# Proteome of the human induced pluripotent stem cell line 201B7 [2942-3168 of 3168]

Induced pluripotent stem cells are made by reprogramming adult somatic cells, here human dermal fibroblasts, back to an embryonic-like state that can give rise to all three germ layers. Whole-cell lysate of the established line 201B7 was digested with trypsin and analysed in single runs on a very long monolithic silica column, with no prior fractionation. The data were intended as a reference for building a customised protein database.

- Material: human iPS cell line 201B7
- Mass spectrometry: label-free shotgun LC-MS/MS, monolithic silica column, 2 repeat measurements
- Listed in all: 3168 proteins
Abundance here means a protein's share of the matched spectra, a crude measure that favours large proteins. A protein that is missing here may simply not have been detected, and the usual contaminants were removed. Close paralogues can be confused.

DBNL (Drebrin-like protein): 31 ppm; DUSP12 (Dual specificity protein phosphatase 12): 31 ppm; MAIP1 (m-AAA protease-interacting protein 1, mitochondrial): 31 ppm; ARHGEF40 (Rho guanine nucleotide exchange factor 40): 31 ppm; SBDS (Ribosome maturation protein SBDS): 31 ppm; RABGAP1 (Rab GTPase-activating protein 1): 31 ppm; SUMF2 (Inactive C-alpha-formylglycine-generating enzyme 2): 31 ppm; PARD6B (Partitioning defective 6 homolog beta): 31 ppm; MRPS18B (Small ribosomal subunit protein mS40): 31 ppm; PTPN2 (Tyrosine-protein phosphatase non-receptor type 2): 31 ppm; MED23 (Mediator of RNA polymerase II transcription subunit 23): 31 ppm; CNN1 (Calponin-1): 31 ppm; NDUFAF4 (NADH dehydrogenase [ubiquinone] 1 alpha subcomplex assembly factor 4): 31 ppm; POLE (DNA polymerase epsilon catalytic subunit A): 31 ppm; UQCR10 (Cytochrome b-c1 complex subunit 9): 31 ppm.
SPAST (Spastin): 31 ppm; RELCH (RAB11-binding protein RELCH): 31 ppm; HAUS2 (HAUS augmin-like complex subunit 2): 31 ppm; DHTKD1 (2-oxoadipate dehydrogenase complex component E1): 31 ppm; ZFYVE1 (Zinc finger FYVE domain-containing protein 1): 31 ppm; RRAGC (Ras-related GTP-binding protein C): 31 ppm; MCCC1 (Methylcrotonoyl-CoA carboxylase subunit alpha, mitochondrial): 31 ppm; MTR (Methionine synthase): 31 ppm; MRPL18 (Large ribosomal subunit protein uL18m): 31 ppm; NAPG (Gamma-soluble NSF attachment protein): 31 ppm; MECR (Enoyl-[acyl-carrier-protein] reductase, mitochondrial): 31 ppm; WDR11 (WD repeat-containing protein 11): 31 ppm; KDM5B (Lysine-specific demethylase 5B): 31 ppm; RUFY1 (RUN and FYVE domain-containing protein 1): 31 ppm; ERGIC2 (Endoplasmic reticulum-Golgi intermediate compartment protein 2): 31 ppm.
NSUN5 (28S rRNA (cytosine-C(5))-methyltransferase): 31 ppm; NBAS (NBAS subunit of NRZ tethering complex): 31 ppm; GATB (Glutamyl-tRNA(Gln) amidotransferase subunit B, mitochondrial): 31 ppm; NDRG3 (Protein NDRG3): 31 ppm; PAAF1 (Proteasomal ATPase-associated factor 1): 31 ppm; MAP2K3 (Dual specificity mitogen-activated protein kinase kinase 3): 31 ppm; WNK3 (Serine/threonine-protein kinase WNK3): 31 ppm; STX3 (Syntaxin-3): 31 ppm; ATR (Serine/threonine-protein kinase ATR): 31 ppm; LRRFIP1 (Leucine-rich repeat flightless-interacting protein 1): 31 ppm; RABL3 (Rab-like protein 3): 31 ppm; TMCO6 (Transmembrane and coiled-coil domain-containing protein 6): 31 ppm; EPHA1 (Ephrin type-A receptor 1): 31 ppm; GALM (Galactose mutarotase): 31 ppm; ARHGEF1 (Rho guanine nucleotide exchange factor 1): 31 ppm.
SH3BP4 (SH3 domain-binding protein 4): 31 ppm; MTMR14 (Phosphatidylinositol-3,5-bisphosphate 3-phosphatase MTMR14): 31 ppm; GATD1 (Glutamine amidotransferase-like class 1 domain-containing protein 1): 31 ppm; CMYA5 (Cardiomyopathy-associated protein 5): 31 ppm; EPS15 (Epidermal growth factor receptor substrate 15): 31 ppm; TRABD (TraB domain-containing protein): 31 ppm; SMAP1 (Stromal membrane-associated protein 1): 31 ppm; AIP (AH receptor-interacting protein): 31 ppm; FHOD1 (FH1/FH2 domain-containing protein 1): 31 ppm; ERGIC3 (Endoplasmic reticulum-Golgi intermediate compartment protein 3): 31 ppm; AFG2A (ATPase family gene 2 protein homolog A): 31 ppm; POLI (DNA polymerase iota): 31 ppm; MAGED1 (Melanoma-associated antigen D1): 31 ppm; NEMF (Ribosome quality control complex subunit NEMF): 31 ppm; GPN3 (GPN-loop GTPase 3): 31 ppm.
ARSB (Arylsulfatase B): 31 ppm; WDR35 (WD repeat-containing protein 35): 31 ppm; COMMD9 (COMM domain-containing protein 9): 31 ppm; NDUFS4 (NADH dehydrogenase [ubiquinone] iron-sulfur protein 4, mitochondrial): 31 ppm; ELOVL5 (Very long chain fatty acid elongase 5): 31 ppm; NSMCE4A (Non-structural maintenance of chromosomes element 4 homolog A): 31 ppm; INCENP (Inner centromere protein): 31 ppm; IMP4 (U3 small nucleolar ribonucleoprotein protein IMP4): 31 ppm; PPP1R21 (Protein phosphatase 1 regulatory subunit 21): 31 ppm; TSC2 (Tuberin): 31 ppm; XPNPEP3 (Xaa-Pro aminopeptidase 3): 31 ppm; USP4 (Ubiquitin carboxyl-terminal hydrolase 4): 31 ppm; SQLE (Squalene monooxygenase): 31 ppm; MRPS10 (Small ribosomal subunit protein uS10m): 31 ppm; ATP6V1F (V-type proton ATPase subunit F): 31 ppm.
DDI2 (Protein DDI1 homolog 2): 31 ppm; PROM1 (Prominin-1): 31 ppm; GCC2 (GRIP and coiled-coil domain-containing protein 2): 31 ppm; TBC1D4 (TBC1 domain family member 4): 31 ppm; MICOS13 (MICOS complex subunit MIC13): 31 ppm; ARL6IP4 (ADP-ribosylation factor-like protein 6-interacting protein 4): 31 ppm; TRAPPC6B (Trafficking protein particle complex subunit 6B): 31 ppm; BPHL (Serine hydrolase BPHL): 31 ppm; UBE2S (Ubiquitin-conjugating enzyme E2 S): 31 ppm; SCYL2 (SCY1-like protein 2): 30 ppm; UTP11 (Probable U3 small nucleolar RNA-associated protein 11): 30 ppm; PHF3 (PHD finger protein 3): 30 ppm; MPG (DNA-3-methyladenine glycosylase): 30 ppm; AAR2 (Protein AAR2 homolog): 30 ppm; CHD2 (Chromodomain-helicase-DNA-binding protein 2): 30 ppm.
PC (Pyruvate carboxylase, mitochondrial): 30 ppm; BCKDHA (2-oxoisovalerate dehydrogenase subunit alpha, mitochondrial): 30 ppm; INPPL1 (Phosphatidylinositol 3,4,5-trisphosphate 5-phosphatase 2): 30 ppm; NFU1 (NFU1 iron-sulfur cluster scaffold homolog, mitochondrial): 30 ppm; ATG7 (Ubiquitin-like modifier-activating enzyme ATG7): 30 ppm; TDRP (Testis development-related protein): 30 ppm; RBMX2 (RNA-binding motif protein, X-linked 2): 30 ppm; RNF213 (E3 ubiquitin-protein ligase RNF213): 30 ppm; STX6 (Syntaxin-6): 30 ppm; PALS1 (Protein PALS1): 30 ppm; PDCL (Phosducin-like protein): 30 ppm; RABAC1 (Prenylated Rab acceptor protein 1): 30 ppm; LTV1 (Protein LTV1 homolog): 30 ppm; WDR33 (pre-mRNA 3' end processing protein WDR33): 30 ppm; RNF40 (E3 ubiquitin-protein ligase BRE1B): 30 ppm.
CHD8 (Chromodomain-helicase-DNA-binding protein 8): 30 ppm; SMN1 (Survival motor neuron protein): 30 ppm; RER1 (Protein RER1): 30 ppm; BCL7C (B-cell CLL/lymphoma 7 protein family member C): 30 ppm; ATPAF1 (ATP synthase mitochondrial F1 complex assembly factor 1): 30 ppm; NAV1 (Neuron navigator 1): 30 ppm; INTS14 (Integrator complex subunit 14): 30 ppm; MPHOSPH8 (M-phase phosphoprotein 8): 30 ppm; DESI2 (Deubiquitinase DESI2): 30 ppm; TIMM9 (Mitochondrial import inner membrane translocase subunit Tim9): 30 ppm; SSU72 (RNA polymerase II subunit A C-terminal domain phosphatase SSU72): 30 ppm; HGH1 (Protein HGH1 homolog): 30 ppm; MED21 (Mediator of RNA polymerase II transcription subunit 21): 30 ppm; TMED1 (Transmembrane emp24 domain-containing protein 1): 30 ppm; MIOS (GATOR2 complex protein MIOS): 30 ppm.
ACTR10 (Actin-related protein 10): 30 ppm; KIF13A (Kinesin-like protein KIF13A): 30 ppm; OIP5 (Protein Mis18-beta): 30 ppm; CIAO2A (Cytosolic iron-sulfur assembly component 2A): 30 ppm; METTL3 (N(6)-adenosine-methyltransferase catalytic subunit METTL3): 30 ppm; SLC25A12 (Electrogenic aspartate/glutamate antiporter SLC25A12, mitochondrial): 30 ppm; RIOK2 (Serine/threonine-protein kinase RIO2): 30 ppm; ALG1 (Chitobiosyldiphosphodolichol beta-mannosyltransferase): 30 ppm; OGFOD1 (Prolyl 3-hydroxylase OGFOD1): 30 ppm; RAB11FIP1 (Rab11 family-interacting protein 1): 30 ppm; TUT4 (Terminal uridylyltransferase 4): 30 ppm; FRG1 (Protein FRG1): 30 ppm; TRIM26 (Tripartite motif-containing protein 26): 30 ppm; NTHL1 (Endonuclease III-like protein 1): 30 ppm; POLRMT (DNA-directed RNA polymerase, mitochondrial): 30 ppm.
INTS6 (Integrator complex subunit 6): 30 ppm; CAMK2D (Calcium/calmodulin-dependent protein kinase type II subunit delta): 30 ppm; MCRIP1 (Mapk-regulated corepressor-interacting protein 1): 30 ppm; MEN1 (Menin): 30 ppm; PRODH (Proline dehydrogenase 1, mitochondrial): 30 ppm; EMC8 (ER membrane protein complex subunit 8): 30 ppm; NDUFA2 (NADH dehydrogenase [ubiquinone] 1 alpha subcomplex subunit 2): 30 ppm; FAM20B (Glycosaminoglycan xylosylkinase): 30 ppm; HMMR (Hyaluronan mediated motility receptor): 30 ppm; LANCL2 (LanC-like protein 2): 30 ppm; MUC19 (Mucin-19): 30 ppm; ADA (Adenosine deaminase): 30 ppm; CDC40 (Pre-mRNA-processing factor 17): 30 ppm; ZFC3H1 (Zinc finger C3H1 domain-containing protein): 30 ppm; MAPK9 (Mitogen-activated protein kinase 9): 30 ppm.
MFN1 (Mitofusin-1): 30 ppm; DST (Dystonin): 30 ppm; CDK12 (Cyclin-dependent kinase 12): 30 ppm; UBFD1 (Ubiquitin domain-containing protein UBFD1): 30 ppm; NPC1 (NPC intracellular cholesterol transporter 1): 30 ppm; WDR46 (WD repeat-containing protein 46): 30 ppm; GIGYF1 (GRB10-interacting GYF protein 1): 30 ppm; NFXL1 (NF-X1-type zinc finger protein NFXL1): 30 ppm; NDUFB4 (NADH dehydrogenase [ubiquinone] 1 beta subcomplex subunit 4): 30 ppm; CAPN2 (Calpain-2 catalytic subunit): 30 ppm; STOM (Stomatin): 30 ppm; CHAF1A (Chromatin assembly factor 1 subunit A): 30 ppm; DECR1 (2,4-dienoyl-CoA reductase [(3E)-enoyl-CoA-producing], mitochondrial): 30 ppm; C3orf38 (Uncharacterized protein C3orf38): 30 ppm; CDC42BPA (Serine/threonine-protein kinase MRCK alpha): 30 ppm.
RINT1 (RAD50-interacting protein 1): 30 ppm; CHEK2 (Serine/threonine-protein kinase Chk2): 30 ppm; GIPC1 (PDZ domain-containing protein GIPC1): 30 ppm; ACYP1 (Acylphosphatase-1): 30 ppm; ATG9A (Autophagy-related protein 9A): 30 ppm; PRUNE1 (Exopolyphosphatase PRUNE1): 30 ppm; SCFD2 (Sec1 family domain-containing protein 2): 30 ppm; NSMCE1 (Non-structural maintenance of chromosomes element 1 homolog): 30 ppm; TAMM41 (Phosphatidate cytidylyltransferase, mitochondrial): 30 ppm; MIEF2 (Mitochondrial dynamics protein MID49): 30 ppm; FBXL18 (F-box/LRR-repeat protein 18): 30 ppm; MICU1 (Calcium uptake protein 1, mitochondrial): 30 ppm; MACROD1 (ADP-ribose glycohydrolase MACROD1): 30 ppm; SPINDOC (Spindlin interactor and repressor of chromatin-binding protein): 30 ppm; DPCD (Protein DPCD): 30 ppm.
SMG9 (Nonsense-mediated mRNA decay factor SMG9): 30 ppm; ATP1A2 (Sodium/potassium-transporting ATPase subunit alpha-2): 30 ppm; GPN1 (GPN-loop GTPase 1): 30 ppm; FAM114A2 (Protein FAM114A2): 30 ppm; LRWD1 (Leucine-rich repeat and WD repeat-containing protein 1): 30 ppm; SHOC2 (Leucine-rich repeat protein SHOC-2): 30 ppm; PIN4 (Peptidyl-prolyl cis-trans isomerase NIMA-interacting 4): 30 ppm; NME7 (Nucleoside diphosphate kinase homolog 7): 30 ppm; TRAPPC8 (Trafficking protein particle complex subunit 8): 30 ppm; VPS35L (VPS35 endosomal protein-sorting factor-like): 30 ppm; JAGN1 (Protein jagunal homolog 1): 30 ppm; VCAN (Versican core protein): 30 ppm; MRPS25 (Small ribosomal subunit protein mS25): 30 ppm; GABARAPL2 (Gamma-aminobutyric acid receptor-associated protein-like 2): 30 ppm; PDIA5 (Protein disulfide-isomerase A5): 30 ppm.
PEX3 (Peroxisomal biogenesis factor 3): 30 ppm; TPMT (Thiopurine S-methyltransferase): 30 ppm; CDK7 (Cyclin-dependent kinase 7): 30 ppm; PPM1F (Protein phosphatase 1F): 30 ppm; TMEM11 (Transmembrane protein 11, mitochondrial): 30 ppm; COQ5 (2-methoxy-6-polyprenyl-1,4-benzoquinol methylase, mitochondrial): 30 ppm; HSDL2 (Hydroxysteroid dehydrogenase-like protein 2): 30 ppm; RBX1 (E3 ubiquitin-protein ligase RBX1): 30 ppm; STXBP3 (Syntaxin-binding protein 3): 30 ppm, detected in 1 of 2; ZPR1 (Zinc finger protein ZPR1): 30 ppm, detected in 1 of 2; CDCA7L (Cell division cycle-associated 7-like protein): 30 ppm, detected in 1 of 2; PRRC2A (Protein PRRC2A): 30 ppm, detected in 1 of 2; TUBGCP2 (Gamma-tubulin complex component 2): 30 ppm, detected in 1 of 2; ANAPC5 (Anaphase-promoting complex subunit 5): 30 ppm, detected in 1 of 2; SRSF4 (Serine/arginine-rich splicing factor 4): 30 ppm, detected in 1 of 2.
GRB7 (Growth factor receptor-bound protein 7): 30 ppm, detected in 1 of 2; C2orf49 (Ashwin): 30 ppm, detected in 1 of 2; NDUFAF7 (Protein arginine methyltransferase NDUFAF7, mitochondrial): 30 ppm, detected in 1 of 2; FN3KRP (Ketosamine-3-kinase): 30 ppm, detected in 1 of 2; TCF25 (Ribosome quality control complex subunit TCF25): 30 ppm, detected in 1 of 2; PSMD10 (26S proteasome non-ATPase regulatory subunit 10): 30 ppm, detected in 1 of 2; GNG10 (Guanine nucleotide-binding protein G(I)/G(S)/G(O) subunit gamma-10): 30 ppm, detected in 1 of 2; DAXX (Death domain-associated protein 6): 30 ppm, detected in 1 of 2; ITGAV (Integrin alpha-V): 30 ppm, detected in 1 of 2; MFAP1 (Microfibrillar-associated protein 1): 30 ppm, detected in 1 of 2; NDUFC2 (NADH dehydrogenase [ubiquinone] 1 subunit C2): 30 ppm, detected in 1 of 2; UBQLN2 (Ubiquilin-2): 30 ppm, detected in 1 of 2; SPART (Spartin): 30 ppm, detected in 1 of 2; HGS (Hepatocyte growth factor-regulated tyrosine kinase substrate): 30 ppm, detected in 1 of 2; MRPL54 (Large ribosomal subunit protein mL54): 30 ppm, detected in 1 of 2.
ARMC10 (Armadillo repeat-containing protein 10): 30 ppm, detected in 1 of 2; CLPTM1 (Putative lipid scramblase CLPTM1): 30 ppm, detected in 1 of 2.